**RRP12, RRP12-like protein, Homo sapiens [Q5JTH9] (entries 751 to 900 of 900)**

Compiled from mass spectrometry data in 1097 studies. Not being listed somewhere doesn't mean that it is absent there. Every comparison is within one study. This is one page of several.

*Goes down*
  day 70 vs day 0 of differentiation [human cerebral organoids derived from stem cells]: 2.2× (n=4)
  day 120 vs day 0 of differentiation [human cerebral organoids derived from stem cells]: 2.1× (n=4)
  cortical organoids (IDMA medium) vs undifferentiated iPSCs [10-week cortical organoids differentiated from human induced pluripotent stem cells vs human induced pluripotent stem cells (UCLiOO017-A-1 line)]: 6.6× (n=3)
  cortical organoids (BrainPhys medium) vs undifferentiated iPSCs [10-week cortical organoids differentiated from human induced pluripotent stem cells vs human induced pluripotent stem cells (UCLiOO017-A-1 line)]: 9.6× (n=3)
  FBL knockdown vs scrambled control, 48 h [cultured human cells]: 1.5× (n=3)
  FBL knockdown vs scrambled control, 96 h [cultured human cells]: 1.5× (n=3)
  STM METTL3 inhibitor vs DMSO [cultured human cells]: 1.4× (n=4)
  14 days of differentiation (PBS) vs undifferentiated [human neural stem cells differentiated in culture for 14 days vs human neural stem cells in culture]: 1.7× (n=3)
  embryoid body differentiation vs undifferentiated stem cells [embryoid bodies differentiated from human H9 embryonic stem cells vs human H9 embryonic stem cells]: 1.3× (n=3)
  embryoid body differentiation vs undifferentiated stem cells [embryoid bodies differentiated from human HS980 embryonic stem cells vs human HS980 embryonic stem cells]: 1.4× (n=3)
  doxycycline-induced EWSR1-FLI1 knockdown vs untreated [human EW-7 Ewing sarcoma cells with doxycycline-inducible EWSR1-FLI1 shRNA]: 1.5× (n=3)
  gefitinib-resistant HCC827/GR vs parental HCC827 [human HCC827 lung adenocarcinoma cells]: 1.7× (n=3)
  CSC-enriched spheroids in serum-free 3D culture vs adherent parental cells in serum-containing medium [human HCT116 colorectal cancer cells]: 2× (n=3)
  Httex1 72Q vs Httex1 16Q [urea-soluble insoluble fraction of human HEK293 cells transfected with huntingtin exon 1 constructs]: 1.6× (n=3)
  ATPAF1, ATPAF2 and FMC1 triple knockout vs wild type [mitoplasts from human HEK293 cells]: 1.7× (n=2)
  chronic heat stress 39 °C for 4 days vs 37 °C, wild type [human HEK293T cells]: 2× (n=3)
  chronic heat stress 39 °C for 4 days vs 37 °C, Hsp90α knockout [human HEK293T cells]: 2.5× (n=3)
  chronic heat stress 39 °C for 4 days vs 37 °C, Hsp90β knockout [human HEK293T cells]: 2.4× (n=3)
  cysteine-free medium vs complete medium (24 h) [human HEK293T cells]: 1.9× (n=4)
  14 days on 3D PDMS scaffolds vs day 0 [CD34-positive hematopoietic stem cells from mobilized peripheral blood of healthy donors, expanded in vitro]: 1.7× (n=4)
  day 11 vs day 7 of culture [human hematopoietic stem cells cultured ex vivo]: 12× (n=4)
  day 12 of hepatogenic differentiation vs day 0 undifferentiated [human induced pluripotent stem cells undergoing hepatogenic differentiation]: 5.6× (n=4)
  day 12 of HC3X differentiation vs day 0 undifferentiated [human induced pluripotent stem cells undergoing hepatogenic differentiation]: 3× (n=4)
  sodium butyrate (0.5 mM, 5 days) vs undifferentiated [human HL-60 clone 15 cells]: 1.7× (n=4)
  sodium butyrate plus IL-5 (5 days) vs undifferentiated [human HL-60 clone 15 cells]: 1.6× (n=4)
  miR-940 overexpression vs control pre-miR transfection [human HT-1080 fibrosarcoma cells]: 1.6× (n=4)
  day 7 vs day 0 of differentiation [human imBMEP-A immortalized bone marrow erythroid progenitor cells]: 6.4× (n=8)
  induced hepatocytes vs iPSCs, both control [induced hepatocytes differentiated from human iPSCs in culture vs human induced pluripotent stem cells]: 2.6× (n=5)
  Ngn2-induced neurons (18 days) vs hiPSCs [human hiPSC-derived Ngn2-induced neurons vs human hiPSCs]: 2.6× (n=2)
  differentiation time point 10 vs time point 1 [human iPSC-derived NGN2-induced glutamatergic neurons]: 2.3× (n=2)
  day 1 vs day 0 of neuronal differentiation [H9 human embryonic stem cells differentiating into induced neurons by NGN2 induction]: 1.4× (n=2)
  day 2 vs day 0 of neuronal differentiation [H9 human embryonic stem cells differentiating into induced neurons by NGN2 induction]: 2× (n=2)
  day 4 vs day 0 of neuronal differentiation [H9 human embryonic stem cells differentiating into induced neurons by NGN2 induction]: 1.6× (n=2)
  day 6 vs day 0 of neuronal differentiation [H9 human embryonic stem cells differentiating into induced neurons by NGN2 induction]: 1.8× (n=2); this study has 3 more such comparisons
  9 days of differentiation vs undifferentiated iPSCs [human iPSC-derived NGN2-induced glial-free excitatory neurons (igNeurons) differentiated from iPSCs]: 4.6× (n=3)
  day 15 vs day 9 of differentiation [human iPSC-derived NGN2-induced glial-free excitatory neurons (igNeurons) differentiated from iPSCs]: 1.9× (n=3)
  day 40 neurons vs undifferentiated iPSCs [human iPSC-derived NGN2-induced glial-free excitatory neurons (igNeurons) differentiated from iPSCs]: 16× (n=3)
  day 7 of neuronal induction vs undifferentiated iPSCs [human iPSC-derived cells carrying doxycycline-inducible NGN2, cultured feeder-free]: 2.3× (n=3)
  day 14 of neuronal induction vs undifferentiated iPSCs [human iPSC-derived cells carrying doxycycline-inducible NGN2, cultured feeder-free]: 2.3× (n=3)
  day 60 vs day 5 of maturation, cTnC D65A mutant [human iPSC-derived cardiomyocytes]: 3.1× (n=3)
  iPSC-derived endothelial cells (day 21) vs undifferentiated iPSCs [human iPSC-derived endothelial cells vs human induced pluripotent stem cells]: 3.5× (n=3)
  day 17 of differentiation vs day 0 [human induced pluripotent stem cells differentiated into keratinocytes in culture]: 2.7× (n=5)
  day 7 of neuronal differentiation vs undifferentiated iPSCs [human KOLF2.1J iPSCs differentiated into neurons in culture]: 2.3× (n=5)
  day 10 of neuronal differentiation vs undifferentiated iPSCs [human KOLF2.1J iPSCs differentiated into neurons in culture]: 3.9× (n=5)
  day 14 of neuronal differentiation vs undifferentiated iPSCs [human KOLF2.1J iPSCs differentiated into neurons in culture]: 4.9× (n=5)
  day 21 of neuronal differentiation vs undifferentiated iPSCs [human KOLF2.1J iPSCs differentiated into neurons in culture]: 4.4× (n=5)
  day 28 of neuronal differentiation vs undifferentiated iPSCs [human KOLF2.1J iPSCs differentiated into neurons in culture]: 5.4× (n=5)
  day 3 vs day 0 of doxycycline-induced NGN3 differentiation [human NGN3-inducible iPSC-derived neurons (NGN3m line) differentiated in culture]: 1.5× (n=3)
  day 13 of differentiation vs day 0 iPSCs [human Ff-I01 iPSCs differentiated into hepatocyte-like cells in 2D culture]: 1.3× (n=3)
  day 17 of differentiation vs day 0 iPSCs [human Ff-I01 iPSCs differentiated into hepatocyte-like cells in 2D culture]: 1.5× (n=2)
  day 21 of differentiation vs day 0 iPSCs [human Ff-I01 iPSCs differentiated into hepatocyte-like cells in 2D culture]: 2× (n=3)
  basal-out suspension culture vs Matrigel culture, both in differentiation medium for 6 days [human jejunal enteroids derived from adult stem cells]: 1.7× (n=4)
  apical-out suspension culture vs Matrigel culture, both in differentiation medium for 6 days [human jejunal enteroids derived from adult stem cells]: 2.2× (n=4)
  heat shock (0 h recovery) vs mock shock [NP-40-soluble proteins of human K562 cells]: 1.6× (n=3)
  heat shock (1 h recovery) vs mock shock [NP-40-soluble proteins of human K562 cells]: 1.5× (n=3)
  heat shock (2 h recovery) vs mock shock [NP-40-soluble proteins of human K562 cells]: 1.6× (n=3)
  heat shock (3 h recovery) vs mock shock [NP-40-soluble proteins of human K562 cells]: 1.5× (n=3)
  MYLIP knockdown vs non-targeting control [lysosomes isolated by Lyso-IP from human K562 CRISPRi cells (total lysosomal extract)]: 1.8× (n=3)
  ATP6V1E1 knockdown vs non-targeting control [lysosomes isolated by Lyso-IP from human K562 CRISPRi cells (total lysosomal extract)]: 2.4× (n=3)
  10 nM R1881 vs ethanol vehicle [human LNCaP cells grown in charcoal-stripped serum medium]: 1.5× (n=3)
  day 15 of differentiation vs day 0, wild type [human LUHMES cells differentiated towards neurons in culture]: 6.4× (n=3)
  TGF-β1 (10 days) vs untreated [human MCF10A cells]: 1.3× (n=2)
  co-culture with neural progenitor cells vs spheroids alone [human MCF-7 breast cancer cells FACS-sorted from 3D spheroids]: 1.4× (n=4)
  palbociclib (7 days) vs DMSO, in serum-containing medium [human MDA-MB-231 breast cancer cells]: 2.4× (n=2)
  palbociclib (7 days) vs DMSO, serum-free medium for the last 24 h [human MDA-MB-231 breast cancer cells]: 1.8× (n=3)
  actinomycin D (18 h) vs untreated [human MDA-MB-231 breast cancer cells]: 1.8× (n=5)
  BMH-21 (18 h) vs untreated [human MDA-MB-231 breast cancer cells]: 1.8× (n=5)
  MDA-MB-231 triple-negative breast cancer cells vs non-tumorigenic MCF-10A cells [human MDA-MB-231 breast cancer cells vs human MCF-10A breast epithelial cells]: 2.2× (n=9)
  radioresistant vs parental (radiosensitive) [human MDA-MB-231 triple-negative breast cancer cells]: 2.3× (n=3)
  100 nM crenolanib vs DMSO control [extracellular vesicles secreted by human MOLM-14 acute myeloid leukemia cells]: 1.3× (n=3)
  10 nM crenolanib plus 50 nM HPI-1 vs DMSO control [extracellular vesicles secreted by human MOLM-14 acute myeloid leukemia cells]: 1.3× (n=3)
  M2a (M-CSF, then IL-4 and IL-13) vs M1 (GM-CSF, then LPS and IFN-γ) [primary human monocyte-derived macrophages differentiated in vitro from blood CD14+ monocytes]: 7.1× (n=4)
  neural progenitor cells vs pluripotent stem cells [neural progenitor cells differentiated from human induced pluripotent stem cells vs human induced pluripotent stem cells]: 8.9× (n=6)
  RMC-7977 (168 h) vs DMSO [human PANC-1 pancreatic cancer cells]: 1.6× (n=3)
  5 uM brequinar (24 h) vs DMSO [human PaTu-8902 pancreatic cancer cells]: 2.1× (n=3)
  500 nM brequinar (7 days) vs DMSO [human PaTu-8902 pancreatic cancer cells]: 2.1× (n=3)
  5 uM brequinar (7 days) vs DMSO [human PaTu-8902 pancreatic cancer cells]: 3.6× (n=3)
  5 uM brequinar (24 h) vs DMSO [human PaTu-8988T pancreatic cancer cells]: 1.7× (n=3)
  PC3 prostate cancer cells vs benign RWPE-1 cells, both in MEM [human PC3 prostate cancer cells vs human RWPE-1 benign prostate epithelial cells]: 2.2× (n=3)
  STAU1 knockdown vs control [human RD embryonal rhabdomyosarcoma cells]: 1.6× (n=3)
  day 3 vs day 0 of neuronal induction, 2D culture [human ReNcell neural stem cells differentiated into neurons]: 1.5× (n=2)
  day 8 vs day 0 of neuronal induction, 2D culture [human ReNcell neural stem cells differentiated into neurons]: 2.2× (n=2)
  day 18 vs day 0 of neuronal induction, 2D culture [human ReNcell neural stem cells differentiated into neurons]: 2× (n=2)
  day 3 vs day 0 of neuronal induction, 3D culture [human ReNcell neural stem cells differentiated into neurons]: 1.5× (n=2)
  6 h recovery vs no recovery after 1.75 mM formaldehyde, wild type [DNA-cross-linked proteins purified (PxP) from human RPE1 cells]: 2.8× (n=3)
  CTCF degradation by IAA (48 h) vs untreated [human SEM B-cell acute lymphoblastic leukemia cells carrying an auxin-inducible degron on CTCF]: 1.4× (n=3)
  differentiated vs undifferentiated, wild type [human SH-SY5Y neuroblastoma cells]: 1.7× (n=3)
  oxaliplatin vs untreated, both with scramble siRNA [human SW620 colorectal cancer cells]: 8.1× (n=3)
  oxaliplatin vs untreated, both with OGT knockdown [human SW620 colorectal cancer cells]: 7.5× (n=3)
  2% DMSO vs N2B27 medium without DMSO [human naive pluripotent stem cells differentiated in 2D culture toward trophectoderm]: 1.5×
  DON vs untreated [human U1 promonocytic cells latently infected with HIV-1]: 1.5× (n=3)
  DON plus prostratin vs untreated [human U1 promonocytic cells latently infected with HIV-1]: 1.5× (n=3)
  DON vs untreated [human U937 promonocytic cells]: 1.6× (n=3)
  DON plus prostratin vs untreated [human U937 promonocytic cells]: 1.7× (n=3)
  reconditioning with whole blood vs decellularized [tissue-engineered human veins]: 1.4× (n=15)
  aging vs control [human WI-38 fibroblast cells]: 1.8×

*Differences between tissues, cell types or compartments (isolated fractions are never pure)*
  embryonal carcinoma cells vs foreskin fibroblasts [Homo sapiens]: 11× higher (n=3)
  primary adipocytes vs stromal vascular fraction [Homo sapiens]: 2.2× lower (n=7)
  immune-enriched vs tumor-enriched cellular neighborhood [archival FFPE triple-negative breast cancer tissue, laser-microdissected cellular neighborhoods]: 1.5× lower (n=4)
  nucleus vs cytosol, resting cells [Homo sapiens CD4+ T cells]: 9.8× higher (n=3)
  nucleus vs cytoplasm in mock-infected cells [Homo sapiens cultured cells]: 14× higher (n=4)
  embryonic stem cells vs foreskin fibroblasts [Homo sapiens]: 7.9× higher (n=3)
  fibroblasts vs iPSCs [Homo sapiens]: 1.6× lower (n=3)
  foreskin fibroblasts vs HS980 embryonic stem cells [Homo sapiens]: 1.4× lower (n=3)
  nuclear vs cytoplasmic fraction, mock-infected [Homo sapiens foreskin fibroblasts]: 37× higher (n=3)
  nuclear fraction vs cytoplasmic fraction [Homo sapiens HEK293F cells]: 5.2× higher (n=4)
  microsomes vs cell lysate [human HEK293T cells expressing cleavable epitope-tagged REEP5]: 2.1× higher (n=3)
  microsomes vs cell lysate [human HEK293T cells expressing cleavable epitope-tagged SEC61b]: 2.1× higher (n=3)
  hepatic stellate cells vs hepatocytes [Homo sapiens]: 2.8× higher (n=3)
  HLE cells vs PH5CH hepatocytes [Homo sapiens]: 1.5× higher (n=3)
  HUVECs vs iPSCs [Homo sapiens]: 4.9× lower (n=3)
  KURAMOCHI vs OVSAHO cells [Homo sapiens]: 3.7× lower (n=6)
  KURAMOCHI vs NIHOVCAR3 cells [Homo sapiens]: 2.7× lower (n=6)
  KURAMOCHI vs CAOV3 cells [Homo sapiens]: 1.6× lower (n=6)
  liver sinusoidal endothelial cells vs hepatocytes [Homo sapiens]: 3.3× higher (n=3)
  low-density vs normal-density neutrophils, both from G-CSF-treated donors [Homo sapiens]: 7× higher (n=6)
  MoVes vs small EVs [extracellular vesicles from human MDA-MB-231 breast cancer cells]: 1.9× lower (n=3)
  nucleus vs cytosol [human neural stem cells]: 1.6× higher (n=4)
  hSYN1::dTomato+ neurons vs SOX2::EGFP+ progenitors at day 40 [Homo sapiens]: 1.7× lower (n=3)
  islets vs exocrine tissue, non-pregnant [Homo sapiens]: 1.6× lower (n=6)

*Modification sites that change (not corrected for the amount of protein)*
  K1010 acetylation (Q5JTH9): HDAC3 knockout with catalytically inactive HDAC3 vs wild type [human HAP1 cells]: 1.4× higher (n=3)
  K14 acetylation (Q5JTH9): MS-275 (3 µM, 24 h) vs untreated [human HAP1 cells]: 1.7× higher (n=3)
  K14 acetylation (Q5JTH9): KANSL2 knockout vs wild type [human JJN3 multiple myeloma cells]: 1.4× higher (n=4)
  K186 acetylation (Q5JTH9): HDAC3 knockout with catalytically inactive HDAC3 vs wild type [human HAP1 cells]: 1.3× higher (n=3)
  K265 acetylation (Q5JTH9): HDAC3 knockout with catalytically inactive HDAC3 vs wild type [human HAP1 cells]: 1.6× higher (n=3)
  K789 acetylation (Q5JTH9): HDAC3 knockout with catalytically inactive HDAC3 vs wild type [human HAP1 cells]: 1.4× higher (n=3)
  K833 acetylation (Q5JTH9): HDAC3 knockout with catalytically inactive HDAC3 vs wild type [human HAP1 cells]: 1.7× higher (n=3)
  K960 acetylation (Q5JTH9): HDAC3 knockout with catalytically inactive HDAC3 vs wild type [human HAP1 cells]: 1.5× higher (n=3)
  S1049 phosphorylation (Q5JTH9): kinase-dead DYRK1A(K188R)-SFB vs wild-type DYRK1A-SFB overexpression [human RPE-1 retinal pigment epithelial cells]: 2× higher (n=4)
  S1072+S1080 phosphorylation (Q5JTH9): 10 µM KBU2046 (4 h) vs vehicle [human PC3 prostate cancer cells]: 1.5× lower (n=3)
  S1080 phosphorylation (Q5JTH9): RICTOR shRNA vs scrambled shRNA, both not irradiated [human ACHN kidney cancer cells with RICTOR shRNA vs human ACHN kidney cancer cells with scrambled shRNA]: 42× higher (n=4)
  S1080 phosphorylation (Q5JTH9): 10 µM KBU2046 (4 h) vs vehicle [human PC3 prostate cancer cells]: 1.5× lower (n=3)
  S1080 phosphorylation (Q5JTH9): DYRK1B-SFB overexpression (doxycycline, 36 h) vs DYRK1B control line [human RPE1 epithelial cells]: 1.6× lower (n=2)
  S1080 phosphorylation (Q5JTH9): LB-100 (4 µM, 12 h) vs untreated [human SW-480 colorectal adenocarcinoma cells]: 1.7× lower (n=4)
  S118 phosphorylation (Q5JTH9): brigatinib (2.5 µM, 24 h) vs untreated [human OVCAR-8 ovarian cancer cells]: 1.6× lower (n=3)
  S1284 phosphorylation (Q5JTH9): 4 days vs 0 min of differentiation [human pluripotent stem cells differentiating into cerebral organoids]: 1.7× higher (n=4)
  S66 phosphorylation (Q5JTH9): okadaic acid vs untreated [human retinal pigment epithelial cells]: 1.4× higher (n=3)
  T77 phosphorylation (Q5JTH9): 30 min anti-IgM stimulation vs unstimulated, both with DMSO solvent [human BL-2 Burkitt lymphoma cells]: 1.8× higher (n=2)
  T77 phosphorylation (Q5JTH9): vvDD-IL2 vaccinia virus infection vs mock [human PANC-1 pancreatic carcinoma cells]: 1.4× higher (n=4)
  T77 phosphorylation (Q5JTH9): USP7 inhibitor (2 h) vs untreated [human retinal pigment epithelial cells]: 2× higher (n=3)
  T77 phosphorylation (Q5JTH9): USP7 inhibitor (4 h) vs untreated [human retinal pigment epithelial cells]: 2.4× higher (n=2)
  T77 phosphorylation (Q5JTH9): okadaic acid vs untreated [human retinal pigment epithelial cells]: 2.1× higher (n=3)
  T77 phosphorylation (Q5JTH9): kinase-dead DYRK1A(K188R)-SFB vs wild-type DYRK1A-SFB overexpression [human RPE-1 retinal pigment epithelial cells]: 2.1× lower (n=4)
  T77 phosphorylation (Q5JTH9): 8 days vs 0 min of differentiation [human pluripotent stem cells differentiating into cerebral organoids]: 1.3× lower (n=4)
  T88 phosphorylation (Q5JTH9): DYRK1A(WT)-SFB overexpression vs parental [human RPE-1 retinal pigment epithelial cells]: 1.5× lower (n=4)
  T88 phosphorylation (Q5JTH9): kinase-dead DYRK1A(K188R)-SFB vs wild-type DYRK1A-SFB overexpression [human RPE-1 retinal pigment epithelial cells]: 1.9× higher (n=4)
  T88 phosphorylation (Q5JTH9): 8 days vs 0 min of differentiation [human pluripotent stem cells differentiating into cerebral organoids]: 1.4× lower (n=4)
  T94 phosphorylation (Q5JTH9): cisplatin for 24 h vs untreated, V5-CT45 cells [human OVCAR5 ovarian cancer cells]: quantified only in CT45 untreated (n=4)
  Y1251 tyrosine phosphorylation (Q5JTH9): CSK inhibitor (15 min) vs DMSO [human DOHH2 B-cell lymphoma cells]: 2× lower (n=3)
  Y1251 tyrosine phosphorylation (Q5JTH9): CSK inhibitor (120 min) vs DMSO [human DOHH2 B-cell lymphoma cells]: 2.5× lower (n=3)